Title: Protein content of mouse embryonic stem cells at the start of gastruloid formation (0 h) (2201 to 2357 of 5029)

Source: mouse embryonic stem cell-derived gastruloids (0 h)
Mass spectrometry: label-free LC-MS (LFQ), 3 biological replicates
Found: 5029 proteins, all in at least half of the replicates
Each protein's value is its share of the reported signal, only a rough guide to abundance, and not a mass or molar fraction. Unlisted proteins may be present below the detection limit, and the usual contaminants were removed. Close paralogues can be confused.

{"Rank": 2201, "Symbol": "Gstm2", "Name": "Glutathione S-transferase Mu 2", "Share (ppm)": 43, "Seen in": "3/3"}
{"Rank": 2202, "Symbol": "Qtrt1", "Name": "Queuine tRNA-ribosyltransferase catalytic subunit 1", "Share (ppm)": 43, "Seen in": "3/3"}
{"Rank": 2203, "Symbol": "Ndufc2", "Name": "NADH dehydrogenase [ubiquinone] 1 subunit C2", "Share (ppm)": 43, "Seen in": "3/3"}
{"Rank": 2204, "Symbol": "Rab4a", "Name": "Ras-related protein Rab-4A", "Share (ppm)": 43, "Seen in": "3/3"}
{"Rank": 2205, "Symbol": "Lsm8", "Name": "U6 snRNA-associated Sm-like protein LSm8", "Share (ppm)": 43, "Seen in": "3/3"}
{"Rank": 2206, "Symbol": "Pole", "Name": "DNA polymerase epsilon catalytic subunit A", "Share (ppm)": 43, "Seen in": "3/3"}
{"Rank": 2207, "Symbol": "Nt5c", "Name": "5'(3')-deoxyribonucleotidase, cytosolic type", "Share (ppm)": 43, "Seen in": "3/3"}
{"Rank": 2208, "Symbol": "Anapc4", "Name": "Anaphase-promoting complex subunit 4", "Share (ppm)": 43, "Seen in": "3/3"}
{"Rank": 2209, "Symbol": "Lamtor1", "Name": "Ragulator complex protein LAMTOR1", "Share (ppm)": 43, "Seen in": "3/3"}
{"Rank": 2210, "Symbol": "Dbr1", "Name": "Lariat debranching enzyme", "Share (ppm)": 43, "Seen in": "3/3"}
{"Rank": 2211, "Symbol": "Pls3", "Name": "Plastin-3", "Share (ppm)": 43, "Seen in": "3/3"}
{"Rank": 2212, "Symbol": "Ptbp3", "Name": "Polypyrimidine tract-binding protein 3", "Share (ppm)": 43, "Seen in": "3/3"}
{"Rank": 2213, "Symbol": "Ttc27", "Name": "Tetratricopeptide repeat protein 27", "Share (ppm)": 43, "Seen in": "3/3"}
{"Rank": 2214, "Symbol": "Pola2", "Name": "DNA polymerase alpha subunit B", "Share (ppm)": 43, "Seen in": "3/3"}
{"Rank": 2215, "Symbol": "Zfp292", "Name": "Zinc finger protein 292", "Share (ppm)": 43, "Seen in": "3/3"}
{"Rank": 2216, "Symbol": "Aldh1b1", "Name": "Aldehyde dehydrogenase X, mitochondrial", "Share (ppm)": 42, "Seen in": "3/3"}
{"Rank": 2217, "Symbol": "Apip", "Name": "Methylthioribulose-1-phosphate dehydratase", "Share (ppm)": 42, "Seen in": "3/3"}
{"Rank": 2218, "Symbol": "Flii", "Name": "Protein flightless-1 homolog", "Share (ppm)": 42, "Seen in": "3/3"}
{"Rank": 2219, "Symbol": "Zc3h18", "Name": "Zinc finger CCCH domain-containing protein 18", "Share (ppm)": 42, "Seen in": "3/3"}
{"Rank": 2220, "Symbol": "Pde4d", "Name": "3',5'-cyclic-AMP phosphodiesterase 4D", "Share (ppm)": 42, "Seen in": "2/3"}
{"Rank": 2221, "Symbol": "Rbbp5", "Name": "Retinoblastoma-binding protein 5", "Share (ppm)": 42, "Seen in": "3/3"}
{"Rank": 2222, "Symbol": "Rsf1", "Name": "Remodeling and spacing factor 1", "Share (ppm)": 42, "Seen in": "3/3"}
{"Rank": 2223, "Symbol": "Clptm1", "Name": "Putative lipid scramblase CLPTM1", "Share (ppm)": 42, "Seen in": "3/3"}
{"Rank": 2224, "Symbol": "Gnas", "Name": "Guanine nucleotide-binding protein G(s) subunit alpha isoforms short", "Share (ppm)": 42, "Seen in": "3/3"}
{"Rank": 2225, "Symbol": "Arfgef2", "Name": "Brefeldin A-inhibited guanine nucleotide-exchange protein 2", "Share (ppm)": 42, "Seen in": "3/3"}
{"Rank": 2226, "Symbol": "Klc2", "Name": "Kinesin light chain 2", "Share (ppm)": 42, "Seen in": "3/3"}
{"Rank": 2227, "Symbol": "Gosr2", "Name": "Golgi SNAP receptor complex member 2", "Share (ppm)": 42, "Seen in": "3/3"}
{"Rank": 2228, "Symbol": "Ints2", "Name": "Integrator complex subunit 2", "Share (ppm)": 42, "Seen in": "3/3"}
{"Rank": 2229, "Symbol": "M6pr", "Name": "Cation-dependent mannose-6-phosphate receptor", "Share (ppm)": 42, "Seen in": "3/3"}
{"Rank": 2230, "Symbol": "Pbrm1", "Name": "Protein polybromo-1", "Share (ppm)": 42, "Seen in": "3/3"}
{"Rank": 2231, "Symbol": "Arl3", "Name": "ADP-ribosylation factor-like protein 3", "Share (ppm)": 42, "Seen in": "3/3"}
{"Rank": 2232, "Symbol": "Rrp15", "Name": "RRP15-like protein", "Share (ppm)": 42, "Seen in": "3/3"}
{"Rank": 2233, "Symbol": "Fbxo30", "Name": "F-box only protein 30", "Share (ppm)": 42, "Seen in": "3/3"}
{"Rank": 2234, "Symbol": "Rpf1", "Name": "Ribosome production factor 1", "Share (ppm)": 42, "Seen in": "3/3"}
{"Rank": 2235, "Symbol": "Hebp1", "Name": "Heme-binding protein 1", "Share (ppm)": 42, "Seen in": "3/3"}
{"Rank": 2236, "Symbol": "Srp19", "Name": "Signal recognition particle 19 kDa protein", "Share (ppm)": 42, "Seen in": "3/3"}
{"Rank": 2237, "Symbol": "Utp3", "Name": "Something about silencing protein 10", "Share (ppm)": 42, "Seen in": "3/3"}
{"Rank": 2238, "Symbol": "Mga", "Name": "MAX gene-associated protein", "Share (ppm)": 42, "Seen in": "3/3"}
{"Rank": 2239, "Symbol": "Ptms", "Name": "Ptms protein", "Share (ppm)": 42, "Seen in": "3/3"}
{"Rank": 2240, "Symbol": "Atad1", "Name": "Outer mitochondrial transmembrane helix translocase", "Share (ppm)": 42, "Seen in": "3/3"}
{"Rank": 2241, "Symbol": "Prkdc", "Name": "DNA-dependent protein kinase catalytic subunit", "Share (ppm)": 41, "Seen in": "3/3"}
{"Rank": 2242, "Symbol": "Ints11", "Name": "Integrator complex subunit 11", "Share (ppm)": 41, "Seen in": "3/3"}
{"Rank": 2243, "Symbol": "Nudt16l1", "Name": "Tudor-interacting repair regulator protein", "Share (ppm)": 41, "Seen in": "3/3"}
{"Rank": 2244, "Symbol": "Cryz", "Name": "Quinone oxidoreductase", "Share (ppm)": 41, "Seen in": "3/3"}
{"Rank": 2245, "Symbol": "Rab1b", "Name": "Ras-related protein Rab-1B", "Share (ppm)": 41, "Seen in": "3/3"}
{"Rank": 2246, "Symbol": "Ilkap", "Name": "Integrin-linked kinase-associated serine/threonine phosphatase 2C", "Share (ppm)": 41, "Seen in": "3/3"}
{"Rank": 2247, "Symbol": "Map2k3", "Name": "Dual specificity mitogen-activated protein kinase kinase 3", "Share (ppm)": 41, "Seen in": "3/3"}
{"Rank": 2248, "Symbol": "Vac14", "Name": "Protein VAC14 homolog", "Share (ppm)": 41, "Seen in": "3/3"}
{"Rank": 2249, "Symbol": "Anapc2", "Name": "Anaphase-promoting complex subunit 2", "Share (ppm)": 41, "Seen in": "3/3"}
{"Rank": 2250, "Symbol": "Fdxr", "Name": "NADPH:adrenodoxin oxidoreductase, mitochondrial", "Share (ppm)": 41, "Seen in": "3/3"}
{"Rank": 2251, "Symbol": "Nadk2", "Name": "NAD kinase 2, mitochondrial", "Share (ppm)": 41, "Seen in": "3/3"}
{"Rank": 2252, "Symbol": "Snx6", "Name": "Sorting nexin-6", "Share (ppm)": 41, "Seen in": "3/3"}
{"Rank": 2253, "Symbol": "Apool", "Name": "MICOS complex subunit Mic27", "Share (ppm)": 41, "Seen in": "3/3"}
{"Rank": 2254, "Symbol": "Ube2v1", "Name": "Ubiquitin-conjugating enzyme E2 variant 1", "Share (ppm)": 41, "Seen in": "3/3"}
{"Rank": 2255, "Symbol": "Nacc1", "Name": "Nucleus accumbens-associated protein 1", "Share (ppm)": 41, "Seen in": "3/3"}
{"Rank": 2256, "Symbol": "Mapk9", "Name": "Mitogen-activated protein kinase 9", "Share (ppm)": 41, "Seen in": "3/3"}
{"Rank": 2257, "Symbol": "Rsu1", "Name": "Ras suppressor protein 1", "Share (ppm)": 41, "Seen in": "3/3"}
{"Rank": 2258, "Symbol": "Nid2", "Name": "Nidogen-2", "Share (ppm)": 41, "Seen in": "3/3"}
{"Rank": 2259, "Symbol": "Pak4", "Name": "Serine/threonine-protein kinase PAK 4", "Share (ppm)": 41, "Seen in": "3/3"}
{"Rank": 2260, "Symbol": "Rexo4", "Name": "RNA exonuclease 4", "Share (ppm)": 41, "Seen in": "3/3"}
{"Rank": 2261, "Symbol": "Yars2", "Name": "Tyrosine--tRNA ligase, mitochondrial", "Share (ppm)": 41, "Seen in": "3/3"}
{"Rank": 2262, "Symbol": "Mlec", "Name": "Malectin", "Share (ppm)": 41, "Seen in": "3/3"}
{"Rank": 2263, "Symbol": "Timm23", "Name": "Mitochondrial import inner membrane translocase subunit Tim23", "Share (ppm)": 41, "Seen in": "3/3"}
{"Rank": 2264, "Symbol": "Hirip3", "Name": "HIRA-interacting protein 3", "Share (ppm)": 41, "Seen in": "3/3"}
{"Rank": 2265, "Symbol": "Arpc1a", "Name": "Actin-related protein 2/3 complex subunit 1A", "Share (ppm)": 41, "Seen in": "3/3"}
{"Rank": 2266, "Symbol": "Stk38", "Name": "Serine/threonine-protein kinase 38", "Share (ppm)": 41, "Seen in": "3/3"}
{"Rank": 2267, "Symbol": "Ptpn11", "Name": "Tyrosine-protein phosphatase non-receptor type 11", "Share (ppm)": 41, "Seen in": "3/3"}
{"Rank": 2268, "Symbol": "Usp36", "Name": "Ubiquitin carboxyl-terminal hydrolase 36", "Share (ppm)": 41, "Seen in": "3/3"}
{"Rank": 2269, "Symbol": "Mrps25", "Name": "Small ribosomal subunit protein mS25", "Share (ppm)": 40, "Seen in": "3/3"}
{"Rank": 2270, "Symbol": "Acadsb", "Name": "Short/branched chain specific acyl-CoA dehydrogenase, mitochondrial", "Share (ppm)": 40, "Seen in": "3/3"}
{"Rank": 2271, "Symbol": "Chaf1a", "Name": "Chromatin assembly factor 1 subunit A", "Share (ppm)": 40, "Seen in": "3/3"}
{"Rank": 2272, "Symbol": "Hikeshi", "Name": "Protein Hikeshi", "Share (ppm)": 40, "Seen in": "3/3"}
{"Rank": 2273, "Symbol": "Cobl", "Name": "Protein cordon-bleu", "Share (ppm)": 40, "Seen in": "3/3"}
{"Rank": 2274, "Symbol": "Msi2", "Name": "RNA-binding protein Musashi homolog 2", "Share (ppm)": 40, "Seen in": "3/3"}
{"Rank": 2275, "Symbol": "Zc3hc1", "Name": "Zinc finger C3HC-type protein 1", "Share (ppm)": 40, "Seen in": "3/3"}
{"Rank": 2276, "Symbol": "Snx12", "Name": "Sorting nexin-12", "Share (ppm)": 40, "Seen in": "3/3"}
{"Rank": 2277, "Symbol": "Fblim1", "Name": "Filamin-binding LIM protein 1", "Share (ppm)": 40, "Seen in": "3/3"}
{"Rank": 2278, "Symbol": "Arih1", "Name": "E3 ubiquitin-protein ligase ARIH1", "Share (ppm)": 40, "Seen in": "3/3"}
{"Rank": 2279, "Symbol": "Isoc1", "Name": "Isochorismatase domain-containing protein 1", "Share (ppm)": 40, "Seen in": "3/3"}
{"Rank": 2280, "Symbol": "Stau1", "Name": "Double-stranded RNA-binding protein Staufen homolog 1", "Share (ppm)": 40, "Seen in": "3/3"}
{"Rank": 2281, "Symbol": "Dbp", "Name": "D site-binding protein", "Share (ppm)": 40, "Seen in": "2/3"}
{"Rank": 2282, "Symbol": "Sec14l1", "Name": "SEC14-like protein 1", "Share (ppm)": 40, "Seen in": "3/3"}
{"Rank": 2283, "Symbol": "Ccdc6", "Name": "Coiled-coil domain-containing protein 6", "Share (ppm)": 40, "Seen in": "3/3"}
{"Rank": 2284, "Symbol": "Exosc3", "Name": "Exosome complex component RRP40", "Share (ppm)": 40, "Seen in": "3/3"}
{"Rank": 2285, "Symbol": "Rad18", "Name": "E3 ubiquitin-protein ligase RAD18", "Share (ppm)": 40, "Seen in": "3/3"}
{"Rank": 2286, "Symbol": "Arid3b", "Name": "AT-rich interactive domain-containing protein 3B", "Share (ppm)": 40, "Seen in": "3/3"}
{"Rank": 2287, "Symbol": "Nusap1", "Name": "Nucleolar and spindle-associated protein 1", "Share (ppm)": 40, "Seen in": "3/3"}
{"Rank": 2288, "Symbol": "Nipsnap2", "Name": "Protein NipSnap homolog 2", "Share (ppm)": 40, "Seen in": "3/3"}
{"Rank": 2289, "Symbol": "Plcb3", "Name": "1-phosphatidylinositol 4,5-bisphosphate phosphodiesterase beta-3", "Share (ppm)": 40, "Seen in": "3/3"}
{"Rank": 2290, "Symbol": "Babam2", "Name": "BRISC and BRCA1-A complex member 2", "Share (ppm)": 40, "Seen in": "3/3"}
{"Rank": 2291, "Symbol": "Fcf1", "Name": "rRNA-processing protein FCF1 homolog", "Share (ppm)": 40, "Seen in": "3/3"}
{"Rank": 2292, "Symbol": "Plekhf2", "Name": "Pleckstrin homology domain-containing family F member 2", "Share (ppm)": 40, "Seen in": "3/3"}
{"Rank": 2293, "Symbol": "Morf4l2", "Name": "Mortality factor 4-like protein 2", "Share (ppm)": 40, "Seen in": "3/3"}
{"Rank": 2294, "Symbol": "Prkacb", "Name": "cAMP-dependent protein kinase catalytic subunit beta", "Share (ppm)": 40, "Seen in": "3/3"}
{"Rank": 2295, "Symbol": "Dppa4", "Name": "Developmental pluripotency-associated protein 4", "Share (ppm)": 39, "Seen in": "3/3"}
{"Rank": 2296, "Symbol": "Gfpt1", "Name": "Glutamine--fructose-6-phosphate aminotransferase [isomerizing] 1", "Share (ppm)": 39, "Seen in": "3/3"}
{"Rank": 2297, "Symbol": "Bola2", "Name": "BolA-like protein 2", "Share (ppm)": 39, "Seen in": "3/3"}
{"Rank": 2298, "Symbol": "Mff", "Name": "Mitochondrial fission factor", "Share (ppm)": 39, "Seen in": "3/3"}
{"Rank": 2299, "Symbol": "Mrpl21", "Name": "Large ribosomal subunit protein bL21m", "Share (ppm)": 39, "Seen in": "3/3"}
{"Rank": 2300, "Symbol": "Utp11", "Name": "Probable U3 small nucleolar RNA-associated protein 11", "Share (ppm)": 39, "Seen in": "3/3"}
{"Rank": 2301, "Symbol": "Ndufa6", "Name": "NADH dehydrogenase [ubiquinone] 1 alpha subcomplex subunit 6", "Share (ppm)": 39, "Seen in": "3/3"}
{"Rank": 2302, "Symbol": "Rwdd1", "Name": "RWD domain-containing protein 1", "Share (ppm)": 39, "Seen in": "3/3"}
{"Rank": 2303, "Symbol": "Pyst3", "Name": "Dual specificity protein phosphatase", "Share (ppm)": 39, "Seen in": "3/3"}
{"Rank": 2304, "Symbol": "Trip10", "Name": "Cdc42-interacting protein 4", "Share (ppm)": 39, "Seen in": "3/3"}
{"Rank": 2305, "Symbol": "Wdr6", "Name": "tRNA (34-2'-O)-methyltransferase regulator WDR6", "Share (ppm)": 39, "Seen in": "3/3"}
{"Rank": 2306, "Symbol": "Pecr", "Name": "Peroxisomal trans-2-enoyl-CoA reductase", "Share (ppm)": 39, "Seen in": "3/3"}
{"Rank": 2307, "Symbol": "Prc1", "Name": "Protein regulator of cytokinesis 1", "Share (ppm)": 39, "Seen in": "3/3"}
{"Rank": 2308, "Symbol": "Nfatc2ip", "Name": "NFATC2-interacting protein", "Share (ppm)": 39, "Seen in": "3/3"}
{"Rank": 2309, "Symbol": "Pdcl", "Name": "Phosducin-like protein", "Share (ppm)": 39, "Seen in": "3/3"}
{"Rank": 2310, "Symbol": "Eefsec", "Name": "Selenocysteine-specific elongation factor", "Share (ppm)": 39, "Seen in": "3/3"}
{"Rank": 2311, "Symbol": "Mia3", "Name": "Transport and Golgi organization protein 1 homolog", "Share (ppm)": 39, "Seen in": "3/3"}
{"Rank": 2312, "Symbol": "Ascc3", "Name": "Activating signal cointegrator 1 complex subunit 3", "Share (ppm)": 39, "Seen in": "3/3"}
{"Rank": 2313, "Symbol": "Espl1", "Name": "Separin", "Share (ppm)": 39, "Seen in": "3/3"}
{"Rank": 2314, "Symbol": "Spcs2", "Name": "Signal peptidase complex subunit 2", "Share (ppm)": 39, "Seen in": "3/3"}
{"Rank": 2315, "Symbol": "Krt18", "Name": "Keratin, type I cytoskeletal 18", "Share (ppm)": 39, "Seen in": "3/3"}
{"Rank": 2316, "Symbol": "Slx9", "Name": "Ribosome biogenesis protein SLX9 homolog", "Share (ppm)": 39, "Seen in": "3/3"}
{"Rank": 2317, "Symbol": "Ttc1", "Name": "Tetratricopeptide repeat protein 1", "Share (ppm)": 39, "Seen in": "3/3"}
{"Rank": 2318, "Symbol": "Cggbp1", "Name": "CGG triplet repeat-binding protein 1", "Share (ppm)": 39, "Seen in": "3/3"}
{"Rank": 2319, "Symbol": "Fth1", "Name": "Ferritin heavy chain", "Share (ppm)": 39, "Seen in": "3/3"}
{"Rank": 2320, "Symbol": "Unc119b", "Name": "Protein unc-119 homolog B", "Share (ppm)": 39, "Seen in": "3/3"}
{"Rank": 2321, "Symbol": "Nol7", "Name": "U3 small nucleolar RNA-associated protein NOL7", "Share (ppm)": 39, "Seen in": "3/3"}
{"Rank": 2322, "Symbol": "Cdk4", "Name": "Cyclin-dependent kinase 4", "Share (ppm)": 39, "Seen in": "3/3"}
{"Rank": 2323, "Symbol": "Efhd2", "Name": "EF-hand domain-containing protein D2", "Share (ppm)": 38, "Seen in": "3/3"}
{"Rank": 2324, "Symbol": "Hdhd5", "Name": "Haloacid dehalogenase-like hydrolase domain-containing 5", "Share (ppm)": 38, "Seen in": "3/3"}
{"Rank": 2325, "Symbol": "Dnajc21", "Name": "DnaJ homolog subfamily C member 21", "Share (ppm)": 38, "Seen in": "3/3"}
{"Rank": 2326, "Symbol": "Ap3m1", "Name": "AP-3 complex subunit mu-1", "Share (ppm)": 38, "Seen in": "3/3"}
{"Rank": 2327, "Symbol": "Cyb5r1", "Name": "NADH-cytochrome b5 reductase 1", "Share (ppm)": 38, "Seen in": "3/3"}
{"Rank": 2328, "Symbol": "Unc45a", "Name": "Protein unc-45 homolog A", "Share (ppm)": 38, "Seen in": "3/3"}
{"Rank": 2329, "Symbol": "Mrpl22", "Name": "Large ribosomal subunit protein uL22m", "Share (ppm)": 38, "Seen in": "3/3"}
{"Rank": 2330, "Symbol": "Stag1", "Name": "Cohesin subunit SA-1", "Share (ppm)": 38, "Seen in": "3/3"}
{"Rank": 2331, "Symbol": "Ythdf1", "Name": "YTH domain-containing family protein 1", "Share (ppm)": 38, "Seen in": "3/3"}
{"Rank": 2332, "Symbol": "Ttk", "Name": "Dual specificity protein kinase TTK", "Share (ppm)": 38, "Seen in": "3/3"}
{"Rank": 2333, "Symbol": "Ylpm1", "Name": "YLP motif-containing protein 1", "Share (ppm)": 38, "Seen in": "3/3"}
{"Rank": 2334, "Symbol": "Hccs", "Name": "Holocytochrome c-type synthase", "Share (ppm)": 38, "Seen in": "3/3"}
{"Rank": 2335, "Symbol": "Emb", "Name": "Embigin", "Share (ppm)": 38, "Seen in": "3/3"}
{"Rank": 2336, "Symbol": "Coa3", "Name": "Cytochrome c oxidase assembly factor 3 homolog, mitochondrial", "Share (ppm)": 38, "Seen in": "3/3"}
{"Rank": 2337, "Symbol": "Exosc8", "Name": "Exosome complex component RRP43", "Share (ppm)": 38, "Seen in": "3/3"}
{"Rank": 2338, "Symbol": "Flnc", "Name": "Filamin-C", "Share (ppm)": 38, "Seen in": "3/3"}
{"Rank": 2339, "Symbol": "Soat1", "Name": "Sterol O-acyltransferase 1", "Share (ppm)": 38, "Seen in": "3/3"}
{"Rank": 2340, "Symbol": "Pdcd10", "Name": "Programmed cell death protein 10", "Share (ppm)": 38, "Seen in": "3/3"}
{"Rank": 2341, "Symbol": "Ccdc25", "Name": "Coiled-coil domain-containing protein 25", "Share (ppm)": 38, "Seen in": "3/3"}
{"Rank": 2342, "Symbol": "Utrn", "Name": "Utrophin", "Share (ppm)": 38, "Seen in": "3/3"}
{"Rank": 2343, "Symbol": "Gmppb", "Name": "Mannose-1-phosphate guanylyltransferase catalytic subunit beta", "Share (ppm)": 38, "Seen in": "3/3"}
{"Rank": 2344, "Symbol": "Actr1b", "Name": "Beta-centractin", "Share (ppm)": 37, "Seen in": "3/3"}
{"Rank": 2345, "Symbol": "Cdk5rap3", "Name": "CDK5 regulatory subunit-associated protein 3", "Share (ppm)": 37, "Seen in": "3/3"}
{"Rank": 2346, "Symbol": "Dna2", "Name": "DNA replication ATP-dependent helicase/nuclease DNA2", "Share (ppm)": 37, "Seen in": "3/3"}
{"Rank": 2347, "Symbol": "Fkbp2", "Name": "Peptidyl-prolyl cis-trans isomerase FKBP2", "Share (ppm)": 37, "Seen in": "3/3"}
{"Rank": 2348, "Symbol": "Mrpl37", "Name": "Large ribosomal subunit protein mL37", "Share (ppm)": 37, "Seen in": "3/3"}
{"Rank": 2349, "Symbol": "Chlsn", "Name": "Cholesin", "Share (ppm)": 37, "Seen in": "3/3"}
{"Rank": 2350, "Symbol": "Irf2bpl", "Name": "Probable E3 ubiquitin-protein ligase IRF2BPL", "Share (ppm)": 37, "Seen in": "3/3"}
{"Rank": 2351, "Symbol": "Npc2", "Name": "NPC intracellular cholesterol transporter 2", "Share (ppm)": 37, "Seen in": "3/3"}
{"Rank": 2352, "Symbol": "Hint2", "Name": "Adenosine 5'-monophosphoramidase HINT2", "Share (ppm)": 37, "Seen in": "3/3"}
{"Rank": 2353, "Symbol": "Polr2c", "Name": "DNA-directed RNA polymerase II subunit RPB3", "Share (ppm)": 37, "Seen in": "3/3"}
{"Rank": 2354, "Symbol": "Gpn1", "Name": "GPN-loop GTPase 1", "Share (ppm)": 37, "Seen in": "3/3"}
{"Rank": 2355, "Symbol": "Exosc7", "Name": "Exosome complex exonuclease RRP42", "Share (ppm)": 37, "Seen in": "3/3"}
{"Rank": 2356, "Symbol": "Plcg2", "Name": "1-phosphatidylinositol 4,5-bisphosphate phosphodiesterase gamma-2", "Share (ppm)": 37, "Seen in": "3/3"}
{"Rank": 2357, "Symbol": "Timm8a1", "Name": "Mitochondrial import inner membrane translocase subunit Tim8 A", "Share (ppm)": 37, "Seen in": "3/3"}